Title: Mus musculus Sorcs3 (VPS10 domain-containing receptor SorCS3) [Q8VI51]

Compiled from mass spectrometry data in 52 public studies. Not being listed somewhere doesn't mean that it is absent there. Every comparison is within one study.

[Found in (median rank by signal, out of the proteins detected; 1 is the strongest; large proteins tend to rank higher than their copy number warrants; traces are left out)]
- cerebrospinal fluid | rank 450 of 1500 (6 studies, 120 to 860)
- cortical neurons | rank 3000 of 8600 (1 study)
- thalamus | rank 3200 of 8800 (1 study)
- striatum | rank 3000 of 7700 (2 studies, 2500 to 3600)
- prefrontal cortex | rank 2800 of 6200 (3 studies, 2600 to 3500)
- nucleus accumbens | rank 2700 of 5400 (1 study)
- hippocampus | rank 3000 of 5400 (16 studies, middle half 2500 to 3500)
- cerebral cortex | rank 3500 of 6900 (6 studies, 1600 to 4300)
- cortex | rank 3500 of 6700 (1 study)
- quadriceps muscle | rank 2800 of 4000 (1 study)
- brain | rank 3800 of 6700 (15 studies, middle half 3500 to 4300)
- primary neurons | rank 5000 of 9200 (1 study)

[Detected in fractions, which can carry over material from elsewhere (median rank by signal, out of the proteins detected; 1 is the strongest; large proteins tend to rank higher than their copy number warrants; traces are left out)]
- cerebral cortex, synaptoneurosomes | rank 2300 of 8600 (1 study)

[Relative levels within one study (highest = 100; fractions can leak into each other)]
- hippocampus 100, cerebral cortex 79, cerebellum 36
- frontal cortex 100, hippocampus 98, olfactory bulb 70, septum 57, down to cerebellum 33

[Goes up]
- pexidartinib (PLX3397) microglia depletion vs untreated control — cerebrospinal fluid of 3-month-old C57BL/6J mice — 1.6-fold (n=9)

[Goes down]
- A30P alpha-synuclein transgenic vs wild type, at 18 months of age — cerebrospinal fluid of mice — 1.7-fold (n=6)
- 18 months vs 3 months of age, A30P transgenic — cerebrospinal fluid of mice — 1.8-fold (n=6)
- cyclopiazonic acid (36 h) vs untreated — cranial motor neurons induced from mouse embryonic stem cells — 1.5-fold (n=2)

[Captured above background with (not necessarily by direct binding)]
- light irradiation (50 mA) vs no light — biotin-labeled proteins enriched from mouse cerebellum after in vivo photo-proximity labeling with GRID2 nanobody Nb381-DBF and labeling reagent 3 (Hyd-PEG4-dBt) — quantified only in light 50 mA (n=2)
- PSD95 intrabody-TurboID vs control TurboID, wild-type mice, 1 month — biotinylated proteins captured from hippocampal CA1 pyramidal neurons of mice — 2.7-fold (n=4)
- PSD95 intrabody-TurboID vs control TurboID, AppNL-G-F mice, 1 month — biotinylated proteins captured from hippocampal CA1 pyramidal neurons of mice — 2.5-fold (n=4)
- PSD95 intrabody-TurboID vs control TurboID, wild-type mice, 6 months — biotinylated proteins captured from hippocampal CA1 pyramidal neurons of mice — 2.7-fold (n=4)
- PSD95 intrabody-TurboID vs control TurboID, AppNL-G-F mice, 6 months — biotinylated proteins captured from hippocampal CA1 pyramidal neurons of mice — 2.4-fold (n=4); this study has 3 more such comparisons

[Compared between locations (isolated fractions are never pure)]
- cerebellum vs frontal cortex — Mus musculus — 3-fold lower (n=8)

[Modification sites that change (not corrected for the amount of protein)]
- S142 phosphorylation (Q8VI51): TrkC D240A;D242A knock-in vs wild type — hippocampus of 4-week-old mice — 1.3-fold lower (n=4)
- S161 phosphorylation (Q8VI51): TrkC D240A;D242A knock-in vs wild type — cortex of 4-6 week-old mice — 1.4-fold lower (n=4)